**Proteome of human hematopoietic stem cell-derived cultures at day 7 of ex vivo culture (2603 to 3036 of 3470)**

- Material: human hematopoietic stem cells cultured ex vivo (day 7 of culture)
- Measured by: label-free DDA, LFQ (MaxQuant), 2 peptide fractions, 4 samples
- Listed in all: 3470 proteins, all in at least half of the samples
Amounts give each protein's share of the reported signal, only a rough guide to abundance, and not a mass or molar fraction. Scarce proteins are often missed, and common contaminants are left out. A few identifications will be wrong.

Rank	Gene name	Share (ppm)	Found in
2603	CLYBL	21	2/4
2604	UNC119B	21	3/4
2605	MEAF6	21	4/4
2606	PDXP	21	3/4
2607	MYO1D	21	3/4
2608	ZYX	21	3/4
2609	MRM1	21	4/4
2610	RABGGTA	21	4/4
2611	SLU7	21	3/4
2612	NBAS	21	4/4
2613	GPD1L	21	3/4
2614	PATL1	21	3/4
2615	ERAP1	21	4/4
2616	SMAD2	21	4/4
2617	SH3BGRL3	21	2/4
2618	TMA16	21	2/4
2619	UTP25	21	3/4
2620	PRKRA	21	4/4
2621	BUD13	21	4/4
2622	CHEK1	21	2/4
2623	ELP2	21	4/4
2624	EPN1	21	3/4
2625	FXR2	21	4/4
2626	ZNF598	21	4/4
2627	RIOX2	21	4/4
2628	RPS19BP1	21	4/4
2629	ADD3	21	4/4
2630	RAD18	21	3/4
2631	RCN1	21	4/4
2632	MTX1	21	4/4
2633	RNF214	21	3/4
2634	MRPL9	21	3/4
2635	ESF1	21	4/4
2636	EEA1	21	4/4
2637	MAIP1	20	4/4
2638	UBE2Z	20	2/4
2639	IRGQ	20	3/4
2640	LRRC58	20	4/4
2641	ELP3	20	4/4
2642	ARMC6	20	4/4
2643	RNF126	20	3/4
2644	PTPN2	20	4/4
2645	TCF12	20	3/4
2646	QNG1	20	4/4
2647	CAPNS1	20	3/4
2648	NOL10	20	4/4
2649	NELFA	20	4/4
2650	GGA3	20	4/4
2651	SETD1A	20	4/4
2652	MCRIP1	20	4/4
2653	SNX8	20	4/4
2654	SPRYD4	20	4/4
2655	CNOT10	20	3/4
2656	IFI35	20	4/4
2657	DDX50	20	3/4
2658	COX7A2L	20	3/4
2659	WIPI2	20	3/4
2660	WTAP	20	4/4
2661	DCAF7	20	4/4
2662	TIMMDC1	20	3/4
2663	AP3S1	20	4/4
2664	KDM3B	20	4/4
2665	PHGDH	20	4/4
2666	KRR1	20	4/4
2667	GOLGB1	20	2/4
2668	SPCS1	20	2/4
2669	SARS2	20	4/4
2670	AAR2	20	3/4
2671	NAGK	20	4/4
2672	PHF23	20	3/4
2673	RPS6KB2	20	2/4
2674	CEBPZ	20	4/4
2675	VPS25	20	2/4
2676	NCK1	20	4/4
2677	DDX19B	19	2/4
2678	OTUD5	19	3/4
2679	AURKB	19	4/4
2680	SPNS1	19	4/4
2681	HMGN4	19	2/4
2682	TM9SF2	19	3/4
2683	ATG7	19	4/4
2684	SHC1	19	4/4
2685	ZBTB7A	19	3/4
2686	SMARCAD1	19	3/4
2687	STEEP1	19	3/4
2688	YKT6	19	3/4
2689	MYO1C	19	4/4
2690	SHOC2	19	4/4
2691	NOP14	19	4/4
2692	CUX1	19	4/4
2693	FNTB	19	3/4
2694	VPS4B	19	3/4
2695	EMC1	19	3/4
2696	RACGAP1	19	4/4
2697	NUBP2	19	3/4
2698	TIPIN	19	4/4
2699	GPATCH8	19	3/4
2700	REPS1	19	2/4
2701	NRAS/HRAS/KRAS	19	3/4
2702	SLC19A1	19	3/4
2703	RAB13	19	3/4
2704	ACSS2	19	3/4
2705	NQO2	19	3/4
2706	ZMPSTE24	19	3/4
2707	TPRKB	19	3/4
2708	NOL12	19	4/4
2709	SCYL2	19	4/4
2710	TRAPPC4	19	3/4
2711	GLB1	19	4/4
2712	ASCC1	19	4/4
2713	STK4	19	4/4
2714	TFDP1	19	4/4
2715	KCNAB2	18	4/4
2716	EXOC4	18	4/4
2717	C8orf82	18	3/4
2718	OVCA2	18	3/4
2719	CDC40	18	4/4
2720	SHCBP1	18	3/4
2721	DBT	18	3/4
2722	PDCD2	18	3/4
2723	MPG	18	4/4
2724	EXOC7	18	3/4
2725	EIF4ENIF1	18	3/4
2726	CENPH	18	4/4
2727	SNX9	18	4/4
2728	NDUFA11	18	3/4
2729	LAMTOR2	18	4/4
2730	RSRC1	18	2/4
2731	MRPL28	18	3/4
2732	CMPK1	18	4/4
2733	FNBP4	18	4/4
2734	ERC1	18	3/4
2735	PDHX	18	3/4
2736	PYGL	18	4/4
2737	NEDD4	18	4/4
2738	CIP2A	18	3/4
2739	NAXE	18	4/4
2740	RDH11	18	3/4
2741	APP	18	4/4
2742	SPTLC2	18	4/4
2743	KLF13	18	3/4
2744	DCTD	18	3/4
2745	ATF7	18	4/4
2746	LAGE3	18	3/4
2747	SELENBP1	18	4/4
2748	DNAJC13	18	3/4
2749	GCDH	18	4/4
2750	LRWD1	18	4/4
2751	APOBR	18	3/4
2752	RING1	18	3/4
2753	NKAPD1	18	4/4
2754	PYGB	18	4/4
2755	PTER	18	4/4
2756	CHEK2	18	3/4
2757	SPAG5	18	4/4
2758	SMAP1	17	4/4
2759	PCCB	17	4/4
2760	TONSL	17	3/4
2761	NHLRC2	17	3/4
2762	COPS8	17	4/4
2763	GGA2	17	3/4
2764	PPP1R14B	17	2/4
2765	RPP40	17	3/4
2766	TSSC4	17	3/4
2767	FAR1	17	3/4
2768	COQ3	17	4/4
2769	C1QBP	17	3/4
2770	PTBP3	17	3/4
2771	CEP63	17	2/4
2772	ELP4	17	3/4
2773	PAAF1	17	4/4
2774	FSAF1	17	2/4
2775	MSTO1	17	4/4
2776	GLYR1	17	4/4
2777	RPRD2	17	4/4
2778	TFR2	17	4/4
2779	VPS37C	17	3/4
2780	TEX10	17	3/4
2781	BPNT2	17	4/4
2782	PPIL2	17	4/4
2783	ATG5	17	3/4
2784	ATP6V1D	17	4/4
2785	GRN	17	4/4
2786	PLS1	17	3/4
2787	NOL9	17	4/4
2788	TJAP1	17	3/4
2789	SLC2A3/SLC2A14	17	3/4
2790	DPH6	17	2/4
2791	NPC2	17	3/4
2792	GSK3B	17	3/4
2793	VIRMA	17	4/4
2794	CYB5B	17	3/4
2795	PCYOX1	17	3/4
2796	PLOD3	17	3/4
2797	GTF3C4	17	4/4
2798	AVEN	16	3/4
2799	IL2RG	16	3/4
2800	AFG2B	16	4/4
2801	SERPINB9	16	4/4
2802	ASL	16	3/4
2803	KCTD5	16	3/4
2804	TLE3	16	4/4
2805	BRAP	16	3/4
2806	SGTA	16	3/4
2807	TMT1A	16	4/4
2808	KAT7	16	3/4
2809	SMYD5	16	3/4
2810	CCNH	16	3/4
2811	DHCR7	16	3/4
2812	ANKRD27	16	3/4
2813	AGK	16	4/4
2814	FDXR	16	4/4
2815	ENOPH1	16	4/4
2816	ZC3H11A	16	2/4
2817	ESS2	16	4/4
2818	ARMT1	16	3/4
2819	CAVIN1	16	3/4
2820	ZC3H13	16	4/4
2821	TRIP4	16	2/4
2822	ALDH5A1	16	4/4
2823	BECN1	16	3/4
2824	REPIN1	16	4/4
2825	NOL8	16	3/4
2826	BRI3BP	16	3/4
2827	RABGGTB	16	2/4
2828	LIMD1	16	3/4
2829	PIK3AP1	16	2/4
2830	MACF1	16	3/4
2831	YTHDF1	16	3/4
2832	TBC1D13	16	3/4
2833	SENP3	16	4/4
2834	RNF130	16	3/4
2835	ACADS	16	4/4
2836	TXNRD2	16	3/4
2837	CHCHD10	15	2/4
2838	PAFAH1B3	15	3/4
2839	SKIC3	15	3/4
2840	COPG2	15	4/4
2841	TAMM41	15	4/4
2842	DPP9	15	3/4
2843	EZH2	15	4/4
2844	ARFGEF2	15	3/4
2845	RTN3	15	2/4
2846	SMAD4	15	3/4
2847	UQCC1	15	3/4
2848	EPDR1	15	3/4
2849	ZCCHC3	15	4/4
2850	FCF1	15	3/4
2851	ZNF346	15	3/4
2852	MRPS16	15	2/4
2853	ASCC3	15	4/4
2854	ZNF830	15	3/4
2855	YES1	15	4/4
2856	INTS2	15	4/4
2857	C11orf54	15	4/4
2858	FLCN	15	3/4
2859	SPOUT1	15	2/4
2860	STT3B	15	3/4
2861	ALDH6A1	15	4/4
2862	MPC2	15	3/4
2863	STRIP1	15	2/4
2864	ANKFY1	15	3/4
2865	WRNIP1	15	2/4
2866	CMPK2	15	3/4
2867	MIS18A	15	2/4
2868	DYNLT1	15	3/4
2869	SAMD1	15	2/4
2870	GEMIN2	15	3/4
2871	ABCD3	15	3/4
2872	AP2A2	15	3/4
2873	MICOS10	15	2/4
2874	UIMC1	15	3/4
2875	SCAF8	15	3/4
2876	PKN1	15	3/4
2877	UBXN4	15	3/4
2878	RFXAP	15	4/4
2879	GPN3	15	3/4
2880	STK10	15	4/4
2881	COG3	15	4/4
2882	EDC3	15	4/4
2883	CTPS2	14	3/4
2884	NCAPH2	14	4/4
2885	CEP85	14	4/4
2886	MRM3	14	4/4
2887	HS1BP3	14	3/4
2888	PHF10	14	3/4
2889	EARS2	14	3/4
2890	NSD2	14	3/4
2891	MRPL46	14	4/4
2892	HIF1AN	14	3/4
2893	EYA3	14	4/4
2894	ATPAF2	14	4/4
2895	SCO2	14	2/4
2896	SELENOO	14	4/4
2897	SUDS3	14	4/4
2898	TRPV2	14	3/4
2899	DLGAP5	14	4/4
2900	LSG1	14	3/4
2901	PEF1	14	4/4
2902	ECD	14	4/4
2903	CDCA3	14	3/4
2904	GLRX	14	3/4
2905	MAGED2	14	4/4
2906	SDSL	14	3/4
2907	VPS13C	14	4/4
2908	PRCP	14	4/4
2909	PTPN1	14	4/4
2910	FDFT1	14	4/4
2911	ARK2N	14	4/4
2912	WAC	14	3/4
2913	TMEM165	14	2/4
2914	RABGAP1	14	3/4
2915	NR2C2AP	14	3/4
2916	SEPTIN6	14	3/4
2917	SQOR	14	4/4
2918	PC	14	3/4
2919	WDR33	14	2/4
2920	TMX3	14	3/4
2921	HAUS6	14	3/4
2922	TAF7	14	2/4
2923	NDUFC2/NDUFC2-KCTD14	14	2/4
2924	MMUT	14	4/4
2925	AMPD2	14	3/4
2926	SNTB1	14	2/4
2927	LRSAM1	14	4/4
2928	HSD17B11	14	4/4
2929	C5orf22	14	4/4
2930	PAK1IP1	14	4/4
2931	GNPDA2	14	2/4
2932	TUBGCP4	14	4/4
2933	VPS51	14	4/4
2934	STARD9	14	2/4
2935	HAUS8	14	4/4
2936	SIGMAR1	13	2/4
2937	NCOA2	13	2/4
2938	FKBP11	13	2/4
2939	STX6	13	2/4
2940	BCL2L13	13	3/4
2941	SRGN	13	2/4
2942	TAF4	13	4/4
2943	CFL2	13	4/4
2944	SDAD1	13	3/4
2945	CUTC	13	3/4
2946	SLC5A6	13	3/4
2947	FMR1	13	4/4
2948	NFATC1	13	3/4
2949	BOLA2	13	3/4
2950	BCL7A	13	2/4
2951	ORC5	13	2/4
2952	TOP2B	13	3/4
2953	AARS2	13	4/4
2954	DNAJC5	13	2/4
2955	PARP14	13	2/4
2956	DNAAF10	13	2/4
2957	TATDN1	13	2/4
2958	IGF2R	13	3/4
2959	UPF3B	13	4/4
2960	EP300/CREBBP	13	3/4
2961	KNTC1	13	3/4
2962	PIK3C3	13	3/4
2963	RNF2	13	3/4
2964	PSME4	13	3/4
2965	SETD3	13	4/4
2966	MRGBP	13	4/4
2967	SVBP	13	2/4
2968	DCAF11	13	4/4
2969	PER1	13	3/4
2970	LUZP1	13	3/4
2971	BCS1L	13	3/4
2972	USP8	13	2/4
2973	CXXC1	13	4/4
2974	BRD3	13	2/4
2975	ADPRS	13	4/4
2976	GRB10	13	3/4
2977	SLC25A13	13	4/4
2978	NT5C	13	4/4
2979	CRBN	12	4/4
2980	EML4	12	4/4
2981	DAXX	12	3/4
2982	WDR46	12	3/4
2983	RPP14	12	3/4
2984	MOCS3	12	3/4
2985	COQ9	12	2/4
2986	NSDHL	12	4/4
2987	DCAF13	12	4/4
2988	SCYL1	12	3/4
2989	PTRH2	12	3/4
2990	ACAA1	12	4/4
2991	TBL2	12	2/4
2992	FAF2	12	3/4
2993	TUBGCP3	12	3/4
2994	MRPS30	12	3/4
2995	FIBP	12	4/4
2996	OSBPL3	12	3/4
2997	CDC20	12	2/4
2998	BRD8	12	3/4
2999	NBEAL2	12	3/4
3000	PIK3R1	12	3/4
3001	CNN3	12	2/4
3002	UBE4B	12	3/4
3003	TECR	12	2/4
3004	CCDC22	12	4/4
3005	MICALL2	12	4/4
3006	FLAD1	12	3/4
3007	MED15	12	3/4
3008	SCPEP1	12	2/4
3009	CNOT6L/CNOT6	12	3/4
3010	SPTBN1	12	4/4
3011	SUZ12	12	2/4
3012	USP19	12	3/4
3013	GCC2	12	3/4
3014	IBA57	12	2/4
3015	GTPBP2	12	3/4
3016	LACTB2	12	3/4
3017	PI4K2A	12	4/4
3018	HEXIM1	11	3/4
3019	NDFIP2	11	2/4
3020	PGM3	11	3/4
3021	VRK3	11	3/4
3022	RAB6A	11	2/4
3023	YTHDC1	11	2/4
3024	SYNGR1	11	2/4
3025	VPS72	11	2/4
3026	KATNA1	11	3/4
3027	ZGPAT	11	2/4
3028	MTOR	11	3/4
3029	ZNF622	11	2/4
3030	CWC25	11	2/4
3031	ANAPC10	11	3/4
3032	CD81	11	3/4
3033	SNAP23	11	2/4
3034	FHOD1	11	3/4
3035	KIFBP	11	3/4
3036	GLA	11	3/4